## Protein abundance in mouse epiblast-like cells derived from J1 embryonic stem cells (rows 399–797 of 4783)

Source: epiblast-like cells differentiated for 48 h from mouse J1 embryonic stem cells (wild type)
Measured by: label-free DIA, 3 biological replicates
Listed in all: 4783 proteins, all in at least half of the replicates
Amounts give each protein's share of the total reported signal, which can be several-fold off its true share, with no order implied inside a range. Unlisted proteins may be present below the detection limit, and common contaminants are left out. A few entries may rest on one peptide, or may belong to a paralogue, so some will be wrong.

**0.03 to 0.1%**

| symbol | protein name |
| --- | --- |
| Abce1 | ATP-binding cassette sub-family E member 1 |
| Adh5 | Alcohol dehydrogenase class-3 |
| Adk | Adenosine kinase |
| Adss2 | Adenylosuccinate synthetase isozyme 2 |
| Anp32b | Acidic leucine-rich nuclear phosphoprotein 32 family member B |
| Api5 | Apoptosis inhibitor 5 |
| Arhgef12 | Rho guanine nucleotide exchange factor 12 |
| Atp5pf | ATP synthase peripheral stalk subunit F6, mitochondrial |
| Atp6v1a | V-type proton ATPase catalytic subunit A |
| Banf1 | Barrier-to-autointegration factor |
| Blmh | Bleomycin hydrolase |
| Bola2 | BolA-like protein 2 |
| Calcoco1 | Calcium-binding and coiled-coil domain-containing protein 1 |
| Cand1 | Cullin-associated NEDD8-dissociated protein 1 |
| Caprin1 | Caprin-1 |
| Cdv3 | Protein CDV3 |
| Clec16a | Protein CLEC16A |
| Cnn3 | Calponin-3 |
| Dars1 | Aspartate--tRNA ligase, cytoplasmic |
| Ddb1 | DNA damage-binding protein 1 |
| Ddx1 | ATP-dependent RNA helicase DDX1 |
| Ddx18 | ATP-dependent RNA helicase DDX18 |
| Dhfr | Dihydrofolate reductase |
| Dhx15 | ATP-dependent RNA helicase DHX15 |
| Dnmt3b | DNA (cytosine-5)-methyltransferase 3B |
| Dpy30 | Protein dpy-30 homolog |
| Eif2a | Eukaryotic translation initiation factor 2A |
| Eif3a | Eukaryotic translation initiation factor 3 subunit A |
| Eif3d | Eukaryotic translation initiation factor 3 subunit D |
| Eif3k | Eukaryotic translation initiation factor 3 subunit K |
| Eif4b | Eukaryotic translation initiation factor 4B |
| Eif4ebp1 | Eukaryotic translation initiation factor 4E-binding protein 1 |
| Eprs1 | Bifunctional glutamate/proline--tRNA ligase |
| Ewsr1 | RNA-binding protein EWS |
| Fkbp1a | Peptidyl-prolyl cis-trans isomerase FKBP1A |
| Fscn1 | Fascin |
| Gars1 | Glycine--tRNA ligase |
| Gsr | Glutathione reductase, mitochondrial |
| Hnrnph1 | Heterogeneous nuclear ribonucleoprotein H |
| Iqgap1 | Ras GTPase-activating-like protein IQGAP1 |
| Kars1 | Lysine--tRNA ligase |
| Kif13b | Kinesin family member 13B |
| Larp1 | La-related protein 1 |
| Lars1 | Leucine--tRNA ligase, cytoplasmic |
| Lrp5 | Low-density lipoprotein receptor-related protein 5 |
| Lrrc59 | Leucine-rich repeat-containing protein 59 |
| Lsm3 | U6 snRNA-associated Sm-like protein LSm3 |
| Magoh | Protein mago nashi homolog |
| Mcm4 | DNA replication licensing factor MCM4 |
| Mcm7 | DNA replication licensing factor MCM7 |
| Msh6 | DNA mismatch repair protein Msh6 |
| Mvd | Diphosphomevalonate decarboxylase |
| Myef2 | Myelin expression factor 2 |
| Myl6 | Myosin light polypeptide 6 |
| Naa50 | N-alpha-acetyltransferase 50 |
| Nedd8 | Ubiquitin-like protein NEDD8 |
| Nsfl1c | NSFL1 cofactor p47 |
| Nudt21 | Cleavage and polyadenylation specificity factor subunit 5 |
| Nup85 | Nuclear pore complex protein Nup85 |
| Ola1 | Obg-like ATPase 1 |
| Pabpn1 | Polyadenylate-binding protein 2 |
| Pcbp2 | Poly(rC)-binding protein 2 |
| Pdcd5 | Programmed cell death protein 5 |
| Pfdn2 | Prefoldin subunit 2 |
| Pgls | 6-phosphogluconolactonase |
| Phb1 | Prohibitin 1 |
| Plod1 | Procollagen-lysine,2-oxoglutarate 5-dioxygenase 1 |
| Ppib | Peptidyl-prolyl cis-trans isomerase B |
| Prdx3 | Thioredoxin-dependent peroxide reductase, mitochondrial |
| Prune2 | Protein prune homolog 2 |
| Psma1 | Proteasome subunit alpha type-1 |
| Psmd11 | 26S proteasome non-ATPase regulatory subunit 11 |
| Psmd4 | 26S proteasome non-ATPase regulatory subunit 4 |
| Psmd6 | 26S proteasome non-ATPase regulatory subunit 6 |
| Raly | RNA-binding protein Raly |
| Rangap1 | Ran GTPase-activating protein 1 |
| Rars1 | Arginine--tRNA ligase, cytoplasmic |
| Rbbp6 | E3 ubiquitin-protein ligase RBBP6 |
| Rnps1 | RNA-binding protein with serine-rich domain 1 |
| Rplp1 | Large ribosomal subunit protein P1 |
| Rpn1 | Dolichyl-diphosphooligosaccharide--protein glycosyltransferase subunit 1 |
| Rps26 | Small ribosomal subunit protein eS26 |
| Ruvbl1 | RuvB-like 1 |
| Sf3b2 | Splicing factor 3B subunit 2 |
| Sf3b3 | Splicing factor 3B subunit 3 |
| Shmt1 | Serine hydroxymethyltransferase, cytosolic |
| Snrpb/Snrpn | Small nuclear ribonucleoprotein-associated protein B |
| Srsf11 | Serine and arginine-rich splicing factor 11 |
| Srsf6 | Serine/arginine-rich splicing factor 6 |
| Tsga10 | Testis-specific gene 10 protein |
| Ttf1 | Transcription termination factor 1 |
| Tuba1c | Tubulin alpha-1C chain |
| Tubb2b | Tubulin beta-2B chain |
| Txnrd1 | Thioredoxin reductase 1, cytoplasmic |
| Ufm1 | Ubiquitin-fold modifier 1 |
| Vcl | Vinculin |
| Vdac2 | Non-selective voltage-gated ion channel VDAC2 |
| Yars1 | Tyrosine--tRNA ligase |
| Ywhah | 14-3-3 protein eta |
| Zbed3 | Zinc finger BED domain-containing protein 3 |
| Zfp292 | Zinc finger protein 292 |
| Znf148 | Zinc finger protein 148 |

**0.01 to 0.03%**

| gene name | description |
| --- | --- |
| Aars1 | Alanine--tRNA ligase, cytoplasmic |
| Abcf1 | ATP-binding cassette sub-family F member 1 |
| Abcf2 | ATP-binding cassette sub-family F member 2 |
| Acin1 | Apoptotic chromatin condensation inducer in the nucleus |
| Aco2 | Aconitate hydratase, mitochondrial |
| Acp1 | Low molecular weight phosphotyrosine protein phosphatase |
| Ahsa1 | Activator of 90 kDa heat shock protein ATPase homolog 1 |
| Akr1a1 | Aldo-keto reductase family 1 member A1 |
| Aldh2 | Aldehyde dehydrogenase, mitochondrial |
| Aldh9a1 | 4-trimethylaminobutyraldehyde dehydrogenase |
| Alyref | THO complex subunit 4 |
| Ank3 | Ankyrin-3 |
| Anp32a | Acidic leucine-rich nuclear phosphoprotein 32 family member A |
| Anp32e | Acidic leucine-rich nuclear phosphoprotein 32 family member E |
| Aprt | Adenine phosphoribosyltransferase |
| Atp1a1 | Sodium/potassium-transporting ATPase subunit alpha-1 |
| Atp1a3 | Sodium/potassium-transporting ATPase subunit alpha-3 |
| Atp5f1c | ATP synthase F(1) complex subunit gamma, mitochondrial |
| Atp5f1e | ATP synthase F(1) complex subunit epsilon, mitochondrial |
| Atp5me | ATP synthase F(0) complex subunit e, mitochondrial |
| Atp5mf | ATP synthase F(0) complex subunit f, mitochondrial |
| Atp5mj | ATP synthase F(0) complex subunit j, mitochondrial |
| Atp5pd | ATP synthase peripheral stalk subunit d, mitochondrial |
| Atp6v1b2 | V-type proton ATPase subunit B, brain isoform |
| Bclaf1 | Bcl-2-associated transcription factor 1 |
| Bms1 | BMS1 homolog, ribosome assembly protein (Yeast) |
| Bub3 | Mitotic checkpoint protein BUB3 |
| Capzb | F-actin-capping protein subunit beta |
| Cars1 | Cysteine--tRNA ligase, cytoplasmic |
| Cat | Catalase |
| Cbr3 | Carbonyl reductase [NADPH] 3 |
| Cbx1 | Chromobox protein homolog 1 |
| Cbx5 | Chromobox protein homolog 5 |
| Cdc37 | Hsp90 co-chaperone Cdc37 |
| Cdc5l | Cell division cycle 5-like protein |
| Cdc73 | Parafibromin |
| Cdk1 | Cyclin-dependent kinase 1 |
| Cfap44 | Cilia- and flagella-associated protein 44 |
| Cfdp1 | Craniofacial development protein 1 |
| Chd4 | Chromodomain-helicase-DNA-binding protein 4 |
| Cherp | Calcium homeostasis endoplasmic reticulum protein |
| Ciapin1 | Anamorsin |
| Clic4 | Chloride intracellular channel protein 4 |
| Cops5 | COP9 signalosome complex subunit 5 |
| Coro1c | Coronin-1C |
| Cox4i1 | Cytochrome c oxidase subunit 4 isoform 1, mitochondrial |
| Cox5a | Cytochrome c oxidase subunit 5A, mitochondrial |
| Cox6c | Cytochrome c oxidase subunit 6C |
| Csde1 | Cold shock domain-containing protein E1 |
| Csnk2b | Casein kinase II subunit beta |
| Ctps1 | CTP synthase 1 |
| Cyb5b | Cytochrome b5 type B |
| Cycs | Cytochrome c, somatic |
| Dab2ip | Disabled homolog 2-interacting protein |
| Dbi | Acyl-CoA-binding protein |
| Ddt | D-dopachrome decarboxylase |
| Ddx39b | Spliceosome RNA helicase Ddx39b |
| Ddx46 | Probable ATP-dependent RNA helicase DDX46 |
| Ddx6 | Probable ATP-dependent RNA helicase DDX6 |
| Dis3 | Exosome complex exonuclease RRP44 |
| Dkc1 | H/ACA ribonucleoprotein complex subunit DKC1 |
| Dlst | Dihydrolipoyllysine-residue succinyltransferase component of 2-oxoglutarate dehydrogenase complex, mitochondrial |
| Dnajc8 | DnaJ homolog subfamily C member 8 |
| Dnmt3l | DNA (cytosine-5)-methyltransferase 3-like |
| Dppa5a | Developmental pluripotency-associated protein 5A |
| Drg1 | Developmentally-regulated GTP-binding protein 1 |
| Dut | Deoxyuridine 5'-triphosphate nucleotidohydrolase |
| Dync1li1 | Cytoplasmic dynein 1 light intermediate chain 1 |
| Dynll1 | Dynein light chain 1, cytoplasmic |
| Ebna1bp2 | Probable rRNA-processing protein EBP2 |
| Edf1 | Endothelial differentiation-related factor 1 |
| Eif2s3x | Eukaryotic translation initiation factor 2 subunit 3, X-linked |
| Eif3e | Eukaryotic translation initiation factor 3 subunit E |
| Eif3g | Eukaryotic translation initiation factor 3 subunit G |
| Eif3h | Eukaryotic translation initiation factor 3 subunit H |
| Eif3i | Eukaryotic translation initiation factor 3 subunit I |
| Eif3l | Eukaryotic translation initiation factor 3 subunit L |
| Eif4e | Eukaryotic translation initiation factor 4E |
| Eif4g1 | Eukaryotic translation initiation factor 4 gamma 1 |
| Eif4g2 | Eukaryotic translation initiation factor 4 gamma 2 |
| Eif5 | Eukaryotic translation initiation factor 5 |
| Eloc | Elongin-C |
| Emd | Emerin |
| Eral1 | GTPase Era, mitochondrial |
| Exoc3l4 | Exocyst complex component 3-like protein 4 |
| Ezr | Ezrin |
| Fam98b | Protein FAM98B |
| Farsb | Phenylalanine--tRNA ligase beta subunit |
| Fh | Fumarate hydratase, mitochondrial |
| FRRS1 | Ferric-chelate reductase 1 |
| G6pdx | Glucose-6-phosphate 1-dehydrogenase X |
| Galk1 | Galactokinase |
| Ganab | Neutral alpha-glucosidase AB |
| Gclm | Glutamate--cysteine ligase regulatory subunit |
| Get3 | ATPase GET3 |
| Glod4 | Glyoxalase domain-containing protein 4 |
| Glud1 | Glutamate dehydrogenase 1, mitochondrial |
| Gmps | GMP synthase [glutamine-hydrolyzing] |
| Gnb2 | Guanine nucleotide-binding protein G(I)/G(S)/G(T) subunit beta-2 |
| Gnl3 | Guanine nucleotide-binding protein-like 3 |
| Got1 | Aspartate aminotransferase, cytoplasmic |
| Gpd2 | Glycerol-3-phosphate dehydrogenase, mitochondrial |
| Gpi | Glucose-6-phosphate isomerase |
| Gspt1 | Eukaryotic peptide chain release factor GTP-binding subunit ERF3A |
| H1-1 | Histone H1.1 |
| H2ac21 | Histone H2A type 2-B |
| H2bc14/H2bc9/H2bc18/… | Histone H2B type 1-M |
| Hcfc1 | Host cell factor 1 |
| Hdac1 | Histone deacetylase 1 |
| Hells | Lymphocyte-specific helicase |
| Hmga1 | High mobility group protein HMG-I/HMG-Y |
| Hmgn1 | Non-histone chromosomal protein HMG-14 |
| Hnrnpul2 | Heterogeneous nuclear ribonucleoprotein U-like protein 2 |
| Ide |  |
| Igf2bp3 | Insulin-like growth factor 2 mRNA-binding protein 3 |
| Ilf2 | Interleukin enhancer-binding factor 2 |
| Ilf3 | Interleukin enhancer-binding factor 3 |
| Ipo5 | Importin-5 |
| Irak4 | Interleukin-1 receptor-associated kinase 4 |
| Itpr2 | Inositol 1,4,5-trisphosphate-gated calcium channel ITPR2 |
| Jpt2 | Jupiter microtubule associated homolog 2 |
| Khnyn | Protein KHNYN |
| Kif5b | Kinesin-1 heavy chain |
| Lap3 | Cytosol aminopeptidase |
| Larp4 | La-related protein 4 |
| Lbr | Delta(14)-sterol reductase LBR |
| Ldhb | L-lactate dehydrogenase B chain |
| Lig1 | DNA ligase 1 |
| Limd2 | LIM domain-containing protein 2 |
| Lin28a | Protein lin-28 homolog A |
| Lmnb2 | Lamin-B2 |
| Lrpprc | Leucine-rich PPR motif-containing protein, mitochondrial |
| Lsm4 | U6 snRNA-associated Sm-like protein LSm4 |
| Lyar | Cell growth-regulating nucleolar protein |
| Lypla1 | Acyl-protein thioesterase 1 |
| Mapk1 | Mitogen-activated protein kinase 1 |
| Mapre1 | Microtubule-associated protein RP/EB family member 1 |
| Marcks | Myristoylated alanine-rich C-kinase substrate |
| Mat2a | S-adenosylmethionine synthase isoform type-2 |
| Mat2b | Methionine adenosyltransferase 2 subunit beta |
| Matr3 | Matrin-3 |
| Mcm2 | DNA replication licensing factor MCM2 |
| Mrfap1 | MORF4 family-associated protein 1 |
| Mrto4 | mRNA turnover protein 4 homolog |
| Msn | Moesin |
| Mtap | S-methyl-5'-thioadenosine phosphorylase |
| Mtatp8 | ATP synthase F(0) complex subunit 8 |
| Mthfd1 | C-1-tetrahydrofolate synthase, cytoplasmic |
| Mthfd1l | Monofunctional C1-tetrahydrofolate synthase, mitochondrial |
| Mthfd2 | Bifunctional methylenetetrahydrofolate dehydrogenase/cyclohydrolase, mitochondrial |
| Mtmr12 | Myotubularin-related protein 12 |
| Myh9 | Myosin-9 |
| Naa15 | N(alpha)-acetyltransferase 15, NatA auxiliary subunit |
| Nae1 | NEDD8-activating enzyme E1 regulatory subunit |
| Nampt | Nicotinamide phosphoribosyltransferase |
| Nars1 | Asparagine--tRNA ligase, cytoplasmic |
| Ndufa4 | Cytochrome c oxidase subunit NDUFA4 |
| Ndufb5 | NADH dehydrogenase [ubiquinone] 1 beta subcomplex subunit 5, mitochondrial |
| Necap1 | Adaptin ear-binding coat-associated protein 1 |
| Nit2 | Omega-amidase NIT2 |
| Nop10 | H/ACA ribonucleoprotein complex subunit 3 |
| Nop2 | Nucleolar protein 1 |
| Nop58 | Nucleolar protein 58 |
| Nras | GTPase NRas |
| Nudc | Nuclear migration protein nudC |
| Nudcd2 | NudC domain-containing protein 2 |
| Nudt5 | ADP-sugar pyrophosphatase |
| Nup153 | Nuclear pore complex protein Nup153 |
| Nup93 | Nuclear pore complex protein Nup93 |
| Pak2 | Serine/threonine-protein kinase PAK 2 |
| Pbdc1 | Protein PBDC1 |
| Pcbp1 | Poly(rC)-binding protein 1 |
| Pdcd11 | Protein RRP5 homolog |
| Pdhb | Pyruvate dehydrogenase E1 component subunit beta, mitochondrial |
| Pdia4 | Protein disulfide-isomerase A4 |
| Pdlim1 | PDZ and LIM domain protein 1 |
| Pdss1 | All trans-polyprenyl-diphosphate synthase PDSS1 |
| Pes1 | Pescadillo homolog |
| Pfdn1 | Prefoldin subunit 1 |
| Pfdn5 | Prefoldin subunit 5 |
| Pfdn6 | Prefoldin subunit 6 |
| Pgk2 | Phosphoglycerate kinase 2 |
| Pgrmc1 | Membrane-associated progesterone receptor component 1 |
| Pin1 | Peptidyl-prolyl cis-trans isomerase NIMA-interacting 1 |
| Pin4 | Peptidyl-prolyl cis-trans isomerase NIMA-interacting 4 |
| Plin3 | Perilipin-3 |
| Pop1 | Processing of precursor 1, ribonuclease P/MRP family, (S. cerevisiae) |
| Ppil1 | Peptidyl-prolyl cis-trans isomerase-like 1 |
| Ppm1g | Protein phosphatase 1G |
| Ppp1ca | Serine/threonine-protein phosphatase PP1-alpha catalytic subunit |
| Ppp1cb | Serine/threonine-protein phosphatase PP1-beta catalytic subunit |
| Prdx4 | Peroxiredoxin-4 |
| Prkar1b | cAMP-dependent protein kinase type I-beta regulatory subunit |
| Prkcsh | Glucosidase 2 subunit beta |
| Prpf6 | Pre-mRNA-processing factor 6 |
| Psap | Prosaposin |
| Psip1 | PC4 and SFRS1-interacting protein |
| Psma2 | Proteasome subunit alpha type-2 |
| Psma3 | Proteasome subunit alpha type-3 |
| Psma6 | Proteasome subunit alpha type-6 |
| Psmb1 | Proteasome subunit beta type-1 |
| Psmb6 | Proteasome subunit beta type-6 |
| Psmc1 | 26S proteasome regulatory subunit 4 |
| Psmc2 | 26S proteasome regulatory subunit 7 |
| Psmd1 | 26S proteasome non-ATPase regulatory subunit 1 |
| Psmd12 | 26S proteasome non-ATPase regulatory subunit 12 |
| Psmd13 | 26S proteasome non-ATPase regulatory subunit 13 |
| Psme1 | Proteasome activator complex subunit 1 |
| Pycr1 | Pyrroline-5-carboxylate reductase 1, mitochondrial |
| Qdpr | Dihydropteridine reductase |
| Rab11b | Ras-related protein Rab-11B |
| Rab7a | Ras-related protein Rab-7a |
| Rad23b | UV excision repair protein RAD23 homolog B |
| Rap1b | Ras-related protein Rap-1b |
| Rbm14 | RNA-binding protein 14 |
| Rbm39 | RNA-binding protein 39 |
| Rbmxl2 |  |
| Rbpms2 | RNA-binding protein with multiple splicing 2 |
| Rfc4 | Replication factor C subunit 4 |
| Rhoa | Transforming protein RhoA |
| Rpa1 | Replication protein A 70 kDa DNA-binding subunit |
| Rpa3 | Replication protein A 14 kDa subunit |
| Rpl29 | Large ribosomal subunit protein eL29 |
| Rpl37a | Large ribosomal subunit protein eL43 |
| Rps27l | Small ribosomal subunit protein eS27-like |
| Rps29 | Small ribosomal subunit protein uS14 |
| Rrm1 | Ribonucleoside-diphosphate reductase large subunit |
| Rrp1b | Ribosomal RNA processing protein 1 homolog B |
| Rrs1 | Ribosome biogenesis regulatory protein homolog |
| RTRAF | RNA transcription, translation and transport factor protein |
| Scrib | Protein scribble homolog |
| Sephs1 | Selenide, water dikinase 1 |
| Septin2 | Septin-2 |
| Septin7 | Septin |
| Sf3a1 | Splicing factor 3A subunit 1 |
| Sf3a3 | Splicing factor 3A subunit 3 |
| Sf3b1 | Splicing factor 3B subunit 1 |
| Sf3b5 | Splicing factor 3B subunit 5 |
| Sgta | Small glutamine-rich tetratricopeptide repeat-containing protein alpha |
| Shmt2 | Serine hydroxymethyltransferase, mitochondrial |
| Slc25a4 | ADP/ATP translocase 1 |
| Smarca1 | SWI/SNF-related matrix-associated actin-dependent regulator of chromatin subfamily A member 1 |
| Smarcc1 | SWI/SNF complex subunit SMARCC1 |
| Smu1 | WD40 repeat-containing protein SMU1 |
| Snrnp200 | U5 small nuclear ribonucleoprotein 200 kDa helicase |
| Snrnp70 | U1 small nuclear ribonucleoprotein 70 kDa |
| Snrpa | U1 small nuclear ribonucleoprotein A |
| Snrpa1 | U2 small nuclear ribonucleoprotein A' |
| Snrpd1 | Small nuclear ribonucleoprotein Sm D1 |
| Snrpf | Small nuclear ribonucleoprotein F |
| Sod2 | Superoxide dismutase [Mn], mitochondrial |
| Spen | Msx2-interacting protein |
| Sptan1 | Spectrin alpha chain, non-erythrocytic 1 |
| Srrt | Serrate RNA effector molecule homolog |
| Srsf5 | Serine/arginine-rich splicing factor 5 |
| Ssr1 | Translocon-associated protein subunit alpha |
| Strap | Serine-threonine kinase receptor-associated protein |
| Sucla2 | Succinate--CoA ligase [ADP-forming] subunit beta, mitochondrial |
| Sugt1 | Protein SGT1 homolog |
| Sumo1 | Small ubiquitin-related modifier 1 |
| Tars1 | Threonine--tRNA ligase 1, cytoplasmic |
| Tbca | Tubulin-specific chaperone A |
| Tcea1 | Transcription elongation factor A protein 1 |
| Thop1 | Thimet oligopeptidase |
| Tmpo | Lamina-associated polypeptide 2, isoforms beta/delta/epsilon/gamma |
| Tnpo1 | Transportin-1 |
| Tomm20 | Mitochondrial import receptor subunit TOM20 homolog |
| Tomm34 | Mitochondrial import receptor subunit TOM34 |
| Tpm3 | Tropomyosin 3, gamma |
| Tpr | Nucleoprotein TPR |
| Tra2b | Transformer-2 protein homolog beta |
| Tubb6 | Tubulin beta-6 chain |
| Tufm | Elongation factor Tu, mitochondrial |
| Txndc17 | Thioredoxin domain-containing protein 17 |
| Txnl1 | Thioredoxin-like protein 1 |
| Ube2d3 | Ubiquitin-conjugating enzyme E2 D3 |
| Ube2k | Ubiquitin-conjugating enzyme E2 K |
| Ube2l3 | Ubiquitin-conjugating enzyme E2 L3 |
| Ubr7 | Putative E3 ubiquitin-protein ligase UBR7 |
| Ubtf | Nucleolar transcription factor 1 |
| Upf1 | Regulator of nonsense transcripts 1 |
| Uqcrb | Cytochrome b-c1 complex subunit 7 |
| Uqcrc1 | Cytochrome b-c1 complex subunit 1, mitochondrial |
| Usp5 | Ubiquitin carboxyl-terminal hydrolase |
| Usp7 | Ubiquitin carboxyl-terminal hydrolase 7 |
| Utf1 | Undifferentiated embryonic cell transcription factor 1 |
| Utp4 | U3 small nucleolar RNA-associated protein 4 homolog |
| Vapa | Vesicle-associated membrane protein-associated protein A |
| Vars1 | Valine--tRNA ligase |
| Vdac3 | Non-selective voltage-gated ion channel VDAC3 |
| Wdr1 | WD repeat-containing protein 1 |
| Wdr12 | Ribosome biogenesis protein WDR12 |
| Wdr5 | WD repeat-containing protein 5 |
| Xrcc5 | X-ray repair cross-complementing protein 5 |
| Ybx3 | Y-box-binding protein 3 |
| Zbed5 | SCAN domain containing 3 |
| Zdhhc13 | Palmitoyltransferase ZDHHC13 |